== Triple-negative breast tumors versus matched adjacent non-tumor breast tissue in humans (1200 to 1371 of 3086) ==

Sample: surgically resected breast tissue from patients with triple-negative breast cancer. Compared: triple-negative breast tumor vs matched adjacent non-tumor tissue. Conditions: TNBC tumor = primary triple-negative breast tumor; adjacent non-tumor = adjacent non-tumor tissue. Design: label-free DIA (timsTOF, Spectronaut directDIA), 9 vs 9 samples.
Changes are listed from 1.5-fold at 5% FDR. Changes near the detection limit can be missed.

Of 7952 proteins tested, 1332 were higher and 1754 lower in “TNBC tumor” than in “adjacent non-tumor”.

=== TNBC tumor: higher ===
gene name	protein name	fold	same direction in
U2AF1	Splicing factor U2AF 35 kDa subunit	1.9×	9/9
MSI2	RNA-binding protein Musashi homolog 2	1.9×	9/9
CASP8	Caspase-8	1.9×	9/9
TFAP2A	Transcription factor AP-2-alpha	1.9×	7/8
PGAM5	Serine/threonine-protein phosphatase PGAM5, mitochondrial	1.9×	9/9
DIDO1	Death-inducer obliterator 1	1.9×	7/8
ABCD3	ATP-binding cassette sub-family D member 3	1.9×	8/9
LOXL1	Lysyl oxidase homolog 1	1.9×	8/9
ENSA	Alpha-endosulfine	1.9×	6/6
ITPA	Inosine triphosphate pyrophosphatase	1.9×	8/9
LRRFIP1	Leucine rich repeat (In FLII) interacting protein 1, isoform CRA_c	1.9×	9/9
PSPH	Phosphoserine phosphatase	1.9×	8/9
CD2BP2	CD2 antigen cytoplasmic tail-binding protein 2	1.9×	9/9
B7Z7G9	Glucosylceramidase	1.9×	8/9
SNU13	NHP2-like protein 1	1.9×	9/9
TOMM40	Mitochondrial import receptor subunit TOM40 homolog	1.9×	9/9
LOX	Protein-lysine 6-oxidase	1.9×	8/9
SRSF9	Serine/arginine-rich splicing factor 9	1.9×	9/9
DNAJC2	DnaJ homolog subfamily C member 2	1.9×	8/8
SPINT2	Kunitz-type protease inhibitor 2	1.9×	5/5
STK26	Serine/threonine-protein kinase 26	1.9×	9/9
LRBA	Lipopolysaccharide-responsive and beige-like anchor protein	1.9×	8/9
IMPDH1	Inosine-5'-monophosphate dehydrogenase 1	1.9×	9/9
POP7	Ribonuclease P protein subunit p20	1.9×	6/6
BACC1	BPTF-associated chromatin complex component 1	1.9×	9/9
PXDN	Peroxidasin homolog	1.9×	9/9
AAGAB	Alpha- and gamma-adaptin-binding protein p34	1.9×	9/9
PTBP3	Polypyrimidine tract-binding protein 3	1.9×	7/7
COG1	Conserved oligomeric Golgi complex subunit 1	1.9×	9/9
MED1	Mediator of RNA polymerase II transcription subunit 1	1.9×	7/9
TOX4	TOX high mobility group box family member 4	1.9×	8/8
POT1	Protection of telomeres protein 1	1.9×	5/6
NOP10	H/ACA ribonucleoprotein complex subunit 3	1.9×	7/8
TARS1	Threonine--tRNA ligase 1, cytoplasmic	1.9×	9/9
A0A1W2PQ13	Major facilitator superfamily domain containing 14A	1.9×	5/5
CSE1L	Exportin-2	1.9×	9/9
GBF1	Golgi-specific brefeldin A-resistance guanine nucleotide exchange factor 1	1.9×	9/9
FAM114A1	Protein NOXP20	1.9×	9/9
SEC61B	Protein transport protein Sec61 subunit beta	1.9×	8/9
GTPBP10	GTP-binding protein 10	1.9×	9/9
DNAJA1	DnaJ homolog subfamily A member 1	1.9×	8/9
B7Z4Q0	ADP-ribosylation factor GTPase-activating protein 3	1.9×	9/9
HNRNPF	Heterogeneous nuclear ribonucleoprotein F	1.9×	9/9
COPG1	Coatomer subunit gamma-1	1.9×	9/9
RPL3	Large ribosomal subunit protein uL3	1.9×	9/9
B0UZZ8	WD repeat-containing protein 46	1.9×	6/6
RPS14	Small ribosomal subunit protein uS11	1.9×	9/9
TOR1B	Torsin-1B	1.9×	9/9
ERH	Enhancer of rudimentary homolog	1.9×	9/9
MEAF6	Chromatin modification-related protein MEAF6	1.9×	5/5
SNIP1	Smad nuclear-interacting protein 1	1.9×	5/5
KATNAL1	Katanin p60 ATPase-containing subunit A-like 1	1.9×	5/6
DDX41	Probable ATP-dependent RNA helicase DDX41	1.9×	6/6
METTL13	eEF1A lysine and N-terminal methyltransferase	1.9×	9/9
CLDN7	Claudin-7	1.9×	7/7
BCAT2	Branched-chain-amino-acid aminotransferase, mitochondrial	1.9×	7/9
RPL36	Large ribosomal subunit protein eL36	1.9×	8/9
NARS1	Asparagine--tRNA ligase, cytoplasmic	1.9×	9/9
MGST3	Glutathione S-transferase 3, mitochondrial	1.9×	8/9
MRPL37	Large ribosomal subunit protein mL37	1.9×	8/9
DDX46	Probable ATP-dependent RNA helicase DDX46	1.9×	9/9
CLASP1	CLIP-associating protein 1	1.9×	9/9
RASAL3	RAS protein activator like-3	1.9×	8/8
ACBD5	Acyl-CoA-binding domain-containing protein 5	1.9×	8/9
ARPC5	Actin-related protein 2/3 complex subunit 5	1.9×	9/9
CDC73	Parafibromin	1.9×	9/9
GCC1	GRIP and coiled-coil domain-containing protein 1	1.9×	9/9
EIF4E	Eukaryotic translation initiation factor 4E	1.9×	9/9
IK	Protein Red	1.9×	7/8
IRF3	Interferon regulatory factor 3c	1.9×	9/9
BRD1	Bromodomain-containing protein 1	1.9×	7/9
POLR3E	DNA-directed RNA polymerase III subunit RPC5	1.9×	5/5
PI4KB	Phosphatidylinositol 4-kinase beta	1.9×	5/5
FBL	rRNA 2'-O-methyltransferase fibrillarin	1.9×	9/9
DHPS	Deoxyhypusine synthase	1.9×	8/8
TAF9	Transcription initiation factor TFIID subunit 9	1.9×	9/9
PARVG	Gamma-parvin	1.9×	6/7
DNAJC7	DnaJ homolog subfamily C member 7	1.9×	9/9
PTP4A2	Protein tyrosine phosphatase type IVA 2	1.9×	8/8
DTYMK	Thymidylate kinase	1.9×	9/9
POLR3B	DNA-directed RNA polymerase III subunit RPC2	1.9×	6/6
MEMO1	Protein MEMO1	1.9×	9/9
LRPPRC	Leucine-rich PPR motif-containing protein, mitochondrial	1.9×	9/9
PUS7	Pseudouridylate synthase 7 homolog	1.9×	6/7
GBP1	Guanylate-binding protein 1	1.8×	9/9
NAGK	N-acetyl-D-glucosamine kinase	1.8×	9/9

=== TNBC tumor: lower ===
id	name	fold	same direction in
A0A5C2GBH3	IGH + IGL c552_light_IGLV1-51_IGLJ3	4.2×	5/5
NID2	Nidogen-2	4.2×	9/9
PLTP	Phospholipid transfer protein	4.2×	9/9
BTD	Biotinidase	4.2×	9/9
A0A7S5C4D8	IGH c2884_heavy_IGHV1-69_IGHD3-10_IGHJ3	4.2×	8/8
APOM	Apolipoprotein M	4.2×	9/9
A0A5C2GHJ9	IG c706_heavy_IGHV4-34_IGHD2-21_IGHJ4	4.2×	9/9
A0A5C2G9L4	IGH + IGL c494_heavy_IGHV3-9_IGHD4-11_IGHJ3	4.2×	9/9
ADIRF	Adipogenesis regulatory factor	4.2×	8/9
A0A5C2GAA8	IGH + IGL c71_heavy_IGHV1-46_IGHD6-25_IGHJ5	4.2×	9/9
A0A5C2GIT4	IG c17_heavy_IGHV5-51_IGHD5-12_IGHJ6	4.2×	9/9
A0A5C2FXS1	IGL c1434_light_IGKV1-12_IGKJ1	4.2×	9/9
AKR1C1	Aldo-keto reductase family 1 member C1	4.2×	8/9
A0A5C2G5W3	IGH c350_heavy__IGHV3-23_IGHD6-19_IGHJ5	4.2×	9/9
A0A5C2GCY9	IGH + IGL c558_light_IGKV1-12_IGKJ4	4.2×	9/9
A0A7S5EWV0	IGH c3855_heavy_IGHV5-51_IGHD6-13_IGHJ6	4.2×	9/9
SELL	L-selectin	4.2×	8/8
PKP1	Plakophilin-1	4.2×	6/6
A0A5C2G5Z9	IGL c4040_light_IGKV3-20_IGKJ2	4.2×	9/9
A0A5C2GIJ0	IG c818_light_IGKV1D-33_IGKJ4	4.2×	9/9
OGN	Mimecan	4.2×	9/9
A0A5C2GAF0	IGH + IGL c182_light_IGKV3-11_IGKJ5	4.1×	7/7
A0A5C2GJR6	IG c1143_heavy_IGHV3-23_IGHD1-26_IGHJ6	4.1×	8/8
A0A5C2GGH7	IG c408_heavy_IGHV3-33_IGHD3-22_IGHJ6	4.1×	9/9
COX7A1	Cytochrome c oxidase subunit 7A1, mitochondrial	4.1×	9/9
A0A5C2GT47	IG c517_light_IGKV3-15_IGKJ1	4.1×	9/9
A0A5C2GA41	IGH + IGL c62_light_IGKV2-30_IGKJ1	4.1×	9/9
CST6	Cystatin-M	4.1×	4/4
HSPA12B	Heat shock 70 kDa protein 12B	4.1×	9/9
F5	Coagulation factor V	4.1×	7/7
A0A5C2G367	IGL c3718_light_IGKV1D-39_IGKJ4	4.1×	9/9
A0A5C2FWT9	IGL c580_light_IGKV4-1_IGKJ1	4.1×	9/9
A0A5C2GGM0	IG c55_heavy_IGHV3-48_IGHD3-10_IGHJ3	4.1×	9/9
IGL@	IGL@ protein	4.1×	9/9
ALDH1A1	Aldehyde dehydrogenase 1A1	4.1×	9/9
ATRN	Attractin	4.1×	9/9
ENPP6	Glycerophosphocholine cholinephosphodiesterase ENPP6	4.1×	2/2
A0A5C2GEA7	IG c1314_heavy_IGHV3-23_IGHD3-10_IGHJ4	4.1×	9/9
A0A5C2GEN9	IG c579_heavy_IGHV3-33_IGHD1-26_IGHJ3	4.1×	2/2
A0A5C2GNZ6	IG c1142_heavy_IGHV3-20_IGHD3-22_IGHJ4	4.1×	7/7
A0A5C2GSN2	IG c525_light_IGKV3-15_IGKJ1	4.1×	9/9
A0A7S5C3I1	IGH c3217_heavy_IGHV4-59B_IGHD3-10_IGHJ5	4.1×	9/9
ADCY5	Adenylate cyclase type 5	4.1×	7/7
A0A5C2GH04	IGH + IGL c15_heavy_IGHV3-9_IGHD3-16_IGHJ3	4.1×	6/6
A0A5C2GIP2	IG c31_light_IGLV2-14_IGLJ1	4.1×	9/9
A0A5C2GMD4	IG c3_heavy_IGHV3-48_IGHD3-16_IGHJ4	4.1×	9/9
AZU1	Azurocidin	4.1×	9/9
BRF2	Transcription factor IIIB 50 kDa subunit	4.1×	6/6
ERCC8	DNA excision repair protein ERCC-8	4.1×	5/5
AMBP	Protein AMBP	4.1×	9/9
A0A5C2GUE1	IG c1111_heavy_IGHV3-48_IGHD3-3_IGHJ4	4.1×	9/9
A0A5C2G2R4	IGL c2880_light_IGKV3-20_IGKJ1	4.1×	9/9
S100A10	Protein S100-A10	4.1×	9/9
STEAP4	Metalloreductase STEAP4	4×	9/9
A0A5C2FW50	IGL c416_light_IGKV1D-39_IGKJ2	4×	8/8
IGHV5-51	IGHV5-51 protein	4×	7/7
CP	Ceruloplasmin	4×	9/9
A0A5C2FYN5	IGL c2081_light_IGKV1-17_IGKJ1	4×	9/9
A0A5C2G823	IGL c3907_light_IGKV3-20_IGKJ3	4×	9/9
A0A5C2GE99	IG c1196_heavy_IGHV3-23_IGHD6-19_IGHJ4	4×	9/9
ADAMTSL5	ADAMTS-like protein 5	4×	3/3
A0A7S5EYI7	IGH c3198_heavy_IGHV3-23_IGHD5-24_IGHJ2	4×	9/9
PAMR1	Inactive serine protease PAMR1	4×	7/8
Q8TDR6	Protein NDRG2	4×	9/9
A0A7S5C286	IGH c385_heavy_IGHV3-23_IGHD3-22_IGHJ4	4×	9/9
A0A7S5BXE2	IGH c188_heavy_IGHV3-23_IGHD3-10_IGHJ4	4×	7/7
A0A5C2GFV3	IG c503_heavy_IGHV3-21_IGHD1-26_IGHJ4	4×	9/9
A0A5C2GRJ2	IG c1334_heavy_IGHV3-73_IGHD6-6_IGHJ4	4×	9/9
A0A5C2GAS0	IGH + IGL c356_heavy_IGHV3-20_IGHD3-22_IGHJ5	4×	9/9
APOC4-APOC2	Apolipoprotein C-II	4×	9/9
A0A5C2GPH4	IG c1282_heavy_IGHV3-23_IGHD3-3_IGHJ4	4×	6/6
ITGA1	Integrin alpha-1	4×	9/9
A0A5C2GL27	IG c232_heavy_IGHV3-15_IGHD1-1_IGHJ5	4×	5/5
A0A7S5C045	IGH c1372_heavy_IGHV3-53_IGHD3-10_IGHJ3	4×	3/3
C3	Complement C3	4×	9/9
A0A5C2GMS5	IG c993_light_IGKV3-20_IGKJ3	4×	9/9
A0A5C2GMA5	IG c582_heavy_IGHV3-74_IGHD3-16_IGHJ5	4×	9/9
A0A5C2GHB9	IG c974_light_IGKV4-1_IGKJ5	4×	6/6
CNDP1	Beta-Ala-His dipeptidase	4×	9/9
A0A5C2GMA1	IG c1071_light_IGKV1-5_IGKJ2	4×	9/9
ARHGEF15	Rho guanine nucleotide exchange factor 15	4×	7/8
A0A5C2GF13	IG c531_heavy_IGHV3-7_IGHD4-23_IGHJ4	4×	8/8
ITIH4	Inter-alpha (Globulin) inhibitor H4 (Plasma Kallikrein-sensitive glycoprotein)	4×	9/9
NAALAD2	N-acetylated-alpha-linked acidic dipeptidase 2	4×	8/8
FBXO2	F-box only protein 2	4×	9/9
A0A5C2GW38	IG c1751_heavy_IGHV3-13_IGHD3-3_IGHJ2	4×	9/9